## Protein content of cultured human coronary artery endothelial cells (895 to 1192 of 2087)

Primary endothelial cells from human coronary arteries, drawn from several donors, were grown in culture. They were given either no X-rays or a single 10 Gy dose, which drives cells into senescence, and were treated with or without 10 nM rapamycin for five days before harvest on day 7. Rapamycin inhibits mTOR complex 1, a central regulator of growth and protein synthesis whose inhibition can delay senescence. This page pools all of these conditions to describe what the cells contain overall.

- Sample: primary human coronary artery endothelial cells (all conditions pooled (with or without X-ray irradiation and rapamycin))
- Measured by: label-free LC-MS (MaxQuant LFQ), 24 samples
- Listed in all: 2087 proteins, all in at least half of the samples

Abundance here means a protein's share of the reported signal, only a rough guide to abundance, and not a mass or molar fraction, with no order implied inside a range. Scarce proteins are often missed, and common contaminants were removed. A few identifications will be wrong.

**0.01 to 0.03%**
- AARS1 – Alanine--tRNA ligase, cytoplasmic
- ACAA1 – 3-ketoacyl-CoA thiolase, peroxisomal
- ACAD9 – Complex I assembly factor ACAD9, mitochondrial
- ACO1 – Cytoplasmic aconitate hydratase
- ACOT13 – Acyl-coenzyme A thioesterase 13
- ACSL3 – Fatty acid CoA ligase Acsl3
- ACTR1B – Beta-centractin
- ADAR – Double-stranded RNA-specific adenosine deaminase
- ADSL – Adenylosuccinate lyase
- AK4 – Adenylate kinase 4, mitochondrial
- ALDH1B1 – Aldehyde dehydrogenase X, mitochondrial
- ALDH9A1 – 4-trimethylaminobutyraldehyde dehydrogenase
- ANXA7 – Annexin A7
- AP3B1 – AP-3 complex subunit beta-1
- AP3D1 – AP-3 complex subunit delta-1
- AP3M1 – AP-3 complex subunit mu-1
- API5 – Apoptosis inhibitor 5
- APP – Amyloid-beta precursor protein
- ARF5 – ADP-ribosylation factor 5
- ASPH – Aspartyl/asparaginyl beta-hydroxylase
- ATP1B3 – Sodium/potassium-transporting ATPase subunit beta-3
- ATP5MG – ATP synthase F(0) complex subunit g, mitochondrial
- ATP5PB – ATP synthase peripheral stalk subunit b, mitochondrial
- ATP6V1E1 – V-type proton ATPase subunit E 1
- BAG2 – BAG family molecular chaperone regulator 2
- BAG3 – BAG family molecular chaperone regulator 3
- BCAT2 – Branched-chain-amino-acid aminotransferase, mitochondrial
- BCL2L13 – Bcl-2-like protein 13
- BLMH – Bleomycin hydrolase
- BUB3 – Mitotic checkpoint protein BUB3
- CACYBP – Calcyclin-binding protein
- CARHSP1 – Calcium-regulated heat-stable protein 1
- CARM1 – Histone-arginine methyltransferase CARM1
- CARS1 – Cysteine--tRNA ligase, cytoplasmic
- CAT – Catalase
- CCN2 – CCN family member 2
- CDC42BPB – Serine/threonine-protein kinase MRCK beta
- CDH2 – Cadherin-2
- CFL2 – Cofilin-2
- CHID1 – Chitinase domain-containing protein 1
- CIRBP – Cold-inducible RNA-binding protein
- CMPK1 – UMP-CMP kinase
- COL4A1 – Collagen alpha-1(IV) chain
- COL4A2 – Collagen alpha-2(IV) chain
- COLGALT1 – Procollagen galactosyltransferase 1
- COPS3 – COP9 signalosome complex subunit 3
- COPS4 – COP9 signalosome complex subunit 4
- COPS5 – COP9 signalosome complex subunit 5
- COPS6 – COP9 signalosome complex subunit 6
- COX5A – Cytochrome c oxidase subunit 5A, mitochondrial
- CPNE1 – Copine-1
- CPPED1 – Serine/threonine-protein phosphatase CPPED1
- CRK – Adapter molecule crk
- CRTAP – Cartilage-associated protein
- CRYZ – Quinone oxidoreductase
- CTBP1 – C-terminal-binding protein 1
- CTTN – Src substrate cortactin
- CYFIP1 – Cytoplasmic FMR1-interacting protein 1
- CZIB – CXXC motif containing zinc binding protein
- DAB2 – Disabled homolog 2
- DARS1 – Aspartate--tRNA ligase, cytoplasmic
- DDAH1 – N(G),N(G)-dimethylarginine dimethylaminohydrolase 1
- DDX17 – Probable ATP-dependent RNA helicase DDX17
- DDX21 – Nucleolar RNA helicase 2
- DDX6 – Probable ATP-dependent RNA helicase DDX6
- DIABLO – Diablo IAP-binding mitochondrial protein
- DLAT – Dihydrolipoyllysine-residue acetyltransferase component of pyruvate dehydrogenase complex, mitochondrial
- DNAJA1 – DnaJ homolog subfamily A member 1
- DNAJB4 – DnaJ homolog subfamily B member 4
- DNAJC10 – DnaJ homolog subfamily C member 10
- DNAJC3 – DnaJ homolog subfamily C member 3
- DNAJC8 – DnaJ homolog subfamily C member 8
- DPM1 – Dolichol-phosphate mannosyltransferase subunit 1
- DPP7 – Dipeptidyl peptidase 2
- DYNC1LI1 – Cytoplasmic dynein 1 light intermediate chain 1
- DYNLL2 – Dynein light chain 2, cytoplasmic
- EEF1E1 – Eukaryotic translation elongation factor 1 epsilon-1
- EIF3D – Eukaryotic translation initiation factor 3 subunit D
- EIF3E – Eukaryotic translation initiation factor 3 subunit E
- EIF3H – Eukaryotic translation initiation factor 3 subunit H
- EIF3I – Eukaryotic translation initiation factor 3 subunit I
- EIF3J – Eukaryotic translation initiation factor 3 subunit J
- EIF3K – Eukaryotic translation initiation factor 3 subunit K
- EIF3L – Eukaryotic translation initiation factor 3 subunit L
- EIF4A3 – Eukaryotic initiation factor 4A-III
- EIF4E – Eukaryotic translation initiation factor 4E
- EIF4G2 – Eukaryotic translation initiation factor 4 gamma 2
- EIF5 – Eukaryotic translation initiation factor 5
- ELAVL1 – ELAV-like protein 1
- ELOC – Elongin-C
- ENOPH1 – Enolase-phosphatase E1
- EPHA2 – Ephrin type-A receptor 2
- F11R – Junctional adhesion molecule A
- FAM98B – Protein FAM98B
- FERMT2 – Fermitin family homolog 2
- FERMT3 – Fermitin family homolog 3
- FKBP4 – Peptidyl-prolyl cis-trans isomerase FKBP4
- FKBP9 – Peptidyl-prolyl cis-trans isomerase FKBP9
- FXR1 – RNA-binding protein FXR1
- GAA – Lysosomal alpha-glucosidase
- GALE – UDP-glucose 4-epimerase
- GAR1 – H/ACA ribonucleoprotein complex subunit 1
- GCDH – Glutaryl-CoA dehydrogenase, mitochondrial
- GCN1 – Stalled ribosome sensor GCN1
- GCSH – Glycine cleavage system H protein, mitochondrial
- GFUS – GDP-L-fucose synthase
- GGH – Gamma-glutamyl hydrolase
- GLRX3 – Glutaredoxin-3
- GMPS – GMP synthase [glutamine-hydrolyzing]
- GNA11 – Guanine nucleotide-binding protein subunit alpha-11
- GNPDA1 – Glucosamine-6-phosphate deaminase 1
- GNPNAT1 – Glucosamine 6-phosphate N-acetyltransferase
- GOT1 – Aspartate aminotransferase, cytoplasmic
- GPD2 – Glycerol-3-phosphate dehydrogenase, mitochondrial
- GRN – Progranulin
- GSPT1 – Eukaryotic peptide chain release factor GTP-binding subunit ERF3A
- GUK1 – Guanylate kinase
- HADH – Hydroxyacyl-coenzyme A dehydrogenase, mitochondrial
- HAGH – Hydroxyacylglutathione hydrolase, mitochondrial
- HARS1 – Histidine--tRNA ligase, cytoplasmic
- HDAC2 – Histone deacetylase 2
- HDGFL3 – Hepatoma-derived growth factor-related protein 3
- HEBP1 – Heme-binding protein 1
- HHIP – Hedgehog-interacting protein
- HIP1R – Huntingtin-interacting protein 1-related protein
- HNRNPH2 – Heterogeneous nuclear ribonucleoprotein H2
- HNRNPH3 – Heterogeneous nuclear ribonucleoprotein H3
- HSDL2 – Hydroxysteroid dehydrogenase-like protein 2
- HUWE1 – E3 ubiquitin-protein ligase HUWE1
- HYAL2 – Hyaluronidase-2
- IARS1 – Isoleucine--tRNA ligase, cytoplasmic
- ILK – Scaffold protein ILK
- INF2 – Inverted formin-2
- ISG15 – Ubiquitin-like protein ISG15
- ITPR2 – Inositol 1,4,5-trisphosphate-gated calcium channel ITPR2
- KCTD12 – BTB/POZ domain-containing protein KCTD12
- KLC1 – Kinesin light chain 1
- LACTB – Serine beta-lactamase-like protein LACTB, mitochondrial
- LAMC1 – Laminin subunit gamma-1
- LAMP2 – Lysosome-associated membrane glycoprotein 2
- LAMTOR1 – Ragulator complex protein LAMTOR1
- LAMTOR3 – Ragulator complex protein LAMTOR3
- LAMTOR5 – Ragulator complex protein LAMTOR5
- LARS1 – Leucine--tRNA ligase, cytoplasmic
- LMAN2 – Vesicular integral-membrane protein VIP36
- LSM4 – U6 snRNA-associated Sm-like protein LSm4
- LSM7 – U6 snRNA-associated Sm-like protein LSm7
- LYPLA2 – Acyl-protein thioesterase 2
- MACROD1 – ADP-ribose glycohydrolase MACROD1
- MAP1S – Microtubule-associated protein 1S
- MESD – LRP chaperone MESD
- MINPP1 – Multiple inositol polyphosphate phosphatase 1
- MYO5A – Unconventional myosin-Va
- NAA15 – N-alpha-acetyltransferase 15, NatA auxiliary subunit
- NAGA – Alpha-N-acetylgalactosaminidase
- NAPA – Alpha-soluble NSF attachment protein
- NARS1 – Asparagine--tRNA ligase, cytoplasmic
- NAXE – NAD(P)H-hydrate epimerase
- NCLN – BOS complex subunit NCLN
- NDUFA5 – NADH dehydrogenase [ubiquinone] 1 alpha subcomplex subunit 5
- NDUFS1 – NADH-ubiquinone oxidoreductase 75 kDa subunit, mitochondrial
- NIT2 – Omega-amidase NIT2
- NMT1 – Glycylpeptide N-tetradecanoyltransferase 1
- NMT2 – Glycylpeptide N-tetradecanoyltransferase 2
- NOMO2/NOMO3 – BOS complex subunit NOMO2
- NOP56 – Nucleolar protein 56
- NOVA2 – RNA-binding protein Nova-2
- NPLOC4 – Nuclear protein localization protein 4 homolog
- NRBP1 – Nuclear receptor-binding protein
- NSDHL – Sterol-4-alpha-carboxylate 3-dehydrogenase, decarboxylating
- NSFL1C – NSFL1 cofactor p47
- NSUN2 – RNA cytosine C(5)-methyltransferase NSUN2
- NUDC – Nuclear migration protein nudC
- NUDT21 – Cleavage and polyadenylation specificity factor subunit 5
- NUDT5 – ADP-sugar pyrophosphatase
- NUMA1 – Nuclear mitotic apparatus protein 1
- NUP160 – Nuclear pore complex protein Nup160
- NUP62 – Nuclear pore glycoprotein p62
- OXCT1 – Succinyl-CoA:3-ketoacid coenzyme A transferase 1, mitochondrial
- PABPN1 – Polyadenylate-binding protein 2
- PAFAH1B1 – Platelet-activating factor acetylhydrolase IB subunit beta
- PAK2 – Serine/threonine-protein kinase PAK 2
- PAPSS2 – Bifunctional 3'-phosphoadenosine 5'-phosphosulfate synthase 2
- PARP4 – Protein mono-ADP-ribosyltransferase PARP4
- PAWR – PRKC apoptosis WT1 regulator protein
- PCNA – Proliferating cell nuclear antigen
- PDAP1 – 28 kDa heat- and acid-stable phosphoprotein
- PDLIM4 – PDZ and LIM domain protein 4
- PFDN5 – Prefoldin subunit 5
- PGM3 – Phosphoacetylglucosamine mutase
- PLAA – Phospholipase A-2-activating protein
- PLD3 – 5'-3' exonuclease PLD3
- PLXND1 – Plexin-D1
- POFUT2 – GDP-fucose protein O-fucosyltransferase 2
- PPIC – Peptidyl-prolyl cis-trans isomerase C
- PPP1R12A – Protein phosphatase 1 regulatory subunit 12A
- PPP1R7 – Protein phosphatase 1 regulatory subunit 7
- PPP1R8 – Nuclear inhibitor of protein phosphatase 1
- PPP5C – Serine/threonine-protein phosphatase 5
- PPT1 – Palmitoyl-protein thioesterase 1
- PRKACA – cAMP-dependent protein kinase catalytic subunit alpha
- PRPF31 – U4/U6 small nuclear ribonucleoprotein Prp31
- PSMB7 – Proteasome subunit beta type-7
- PSMD10 – 26S proteasome non-ATPase regulatory subunit 10
- PSMD12 – 26S proteasome non-ATPase regulatory subunit 12
- PSMD5 – 26S proteasome non-ATPase regulatory subunit 5
- PSMD8 – 26S proteasome non-ATPase regulatory subunit 8
- PSPC1 – Paraspeckle component 1
- PTX3 – Pentraxin-related protein PTX3
- PUF60 – Poly(U)-binding-splicing factor PUF60
- RAB14 – Ras-related protein Rab-14
- RAB1B/RAB1C – Ras-related protein Rab-1B
- RAB21 – Ras-related protein Rab-21
- RAC2 – Ras-related C3 botulinum toxin substrate 2
- RAD23B – UV excision repair protein RAD23 homolog B
- RANGAP1 – Ran GTPase-activating protein 1
- RBBP7 – Histone-binding protein RBBP7
- RBM8A – RNA-binding protein 8A
- RNPEP – Aminopeptidase B
- RTCA – RNA 3'-terminal phosphate cyclase
- SAE1 – SUMO-activating enzyme subunit 1
- SAFB – Scaffold attachment factor B1
- SBDS – Ribosome maturation protein SBDS
- SCFD1 – Sec1 family domain-containing protein 1
- SCRN1 – Secernin-1
- SDF4 – 45 kDa calcium-binding protein
- SDHA – Succinate dehydrogenase [ubiquinone] flavoprotein subunit, mitochondrial
- SEC23IP – SEC23-interacting protein
- SEC24C – Protein transport protein Sec24C
- SEPHS1 – Selenide, water dikinase 1
- SEPTIN8 – Septin-8
- SEPTIN9 – Septin-9
- SF1 – Splicing factor 1
- SF3A1 – Splicing factor 3A subunit 1
- SF3A3 – Splicing factor 3A subunit 3
- SF3B1 – Splicing factor 3B subunit 1
- SF3B2 – Splicing factor 3B subunit 2
- SF3B4 – Splicing factor 3B subunit 4
- SGTA – Small glutamine-rich tetratricopeptide repeat-containing protein alpha
- SH3GL1 – Endophilin-A2
- SIAE – Sialate O-acetylesterase
- SLC3A2 – Amino acid transporter heavy chain SLC3A2
- SMS – Spermine synthase
- SNAP23 – Synaptosomal-associated protein 23
- SNCG – Gamma-synuclein
- SNRNP40 – U5 small nuclear ribonucleoprotein 40 kDa protein
- SNRPC – U1 small nuclear ribonucleoprotein C
- SPECC1L – Cytospin-A
- SQOR – Sulfide:quinone oxidoreductase, mitochondrial
- SRP54 – Signal recognition particle subunit SRP54
- SRP68 – Signal recognition particle subunit SRP68
- SRP72 – Signal recognition particle subunit SRP72
- SRRM2 – Serine/arginine repetitive matrix protein 2
- SSR1 – Translocon-associated protein subunit alpha
- STOM – Stomatin
- STOML2 – Stomatin-like protein 2, mitochondrial
- SUCLG1 – Succinate--CoA ligase [ADP/GDP-forming] subunit alpha, mitochondrial
- SUGT1 – Protein SGT1 homolog
- SUMF2 – Inactive C-alpha-formylglycine-generating enzyme 2
- SUN2 – SUN domain-containing protein 2
- SYNPO – Synaptopodin
- TAF15 – TATA-binding protein-associated factor 2N
- TGFB1I1 – Transforming growth factor beta-1-induced transcript 1 protein
- TIGAR – Fructose-2,6-bisphosphatase TIGAR
- TIMM44 – Mitochondrial import inner membrane translocase subunit TIM44
- TM9SF3 – Transmembrane 9 superfamily member 3
- TMED2 – Transmembrane emp24 domain-containing protein 2
- TMED7 – Transmembrane emp24 domain-containing protein 7
- TMED9 – Transmembrane emp24 domain-containing protein 9
- TMPO – Lamina-associated polypeptide 2, isoform alpha
- TRIM25 – E3 ubiquitin/ISG15 ligase TRIM25
- TRIO – Triple functional domain protein
- TRMT10C – tRNA methyltransferase 10 homolog C
- TSFM – Elongation factor Ts, mitochondrial
- TSPO – Translocator protein
- TST – Thiosulfate sulfurtransferase
- TTLL12 – Tubulin--tyrosine ligase-like protein 12
- TWF1 – Twinfilin-1
- U2AF1 – Splicing factor U2AF 35 kDa subunit
- UBA3 – NEDD8-activating enzyme E1 catalytic subunit
- UBA6 – Ubiquitin-like modifier-activating enzyme 6
- UBAP2L – Ubiquitin-associated protein 2-like
- UBE2D2/UBE2D3 – Ubiquitin-conjugating enzyme E2 D2
- UBQLN1 – Ubiquilin-1
- UBXN1 – UBX domain-containing protein 1
- UCHL3 – Ubiquitin carboxyl-terminal hydrolase isozyme L3
- UFM1 – Ubiquitin-fold modifier 1
- UGDH – UDP-glucose 6-dehydrogenase
- UQCRC1 – Cytochrome b-c1 complex subunit 1, mitochondrial
- UROD – Uroporphyrinogen decarboxylase
- USO1 – General vesicular transport factor p115
- USP39 – Ubiquitin carboxyl-terminal hydrolase 39
- USP7 – Ubiquitin carboxyl-terminal hydrolase 7
- VAPB – Vesicle-associated membrane protein-associated protein B/C
- VBP1 – Prefoldin subunit 3
- WDFY1 – WD repeat and FYVE domain-containing protein 1
- XPNPEP1 – Xaa-Pro aminopeptidase 1
- ZNF185 – Zinc finger protein 185 with LIM domain